Dumpy, isoform Q (dpy), Drosophila melanogaster

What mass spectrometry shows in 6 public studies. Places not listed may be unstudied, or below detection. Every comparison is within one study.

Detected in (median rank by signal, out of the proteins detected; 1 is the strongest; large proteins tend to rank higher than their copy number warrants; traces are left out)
* head [no. 810 of 5100 (2 studies, 370 to 1200)]
* trachea [no. 400 of 700 (1 study)]
* prepupa [no. 1800 of 6900 (1 study)]
* larva [no. 1700 of 5100 (2 studies, 930 to 2400)]

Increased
* whole third instar Drosophila melanogaster larvae | POLγ exonuclease-deficient mtDNA mutator vs tamas wild-type control | 1.9× (n=4)

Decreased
* dissected guts of adult male Drosophila melanogaster | P. entomophila infection (6 h) vs uninfected | 1.7× (n=5)
* dissected guts of adult male Drosophila melanogaster | P. entomophila infection (16 h) vs uninfected | 1.7× (n=5)
* dissected guts of adult female Drosophila melanogaster | P. entomophila infection (16 h) vs uninfected | 4.2× (n=5)
* whole third instar Drosophila melanogaster larvae | heterozygous dilp1 mutation vs mtDNA mutator alone | 1.6× (n=4)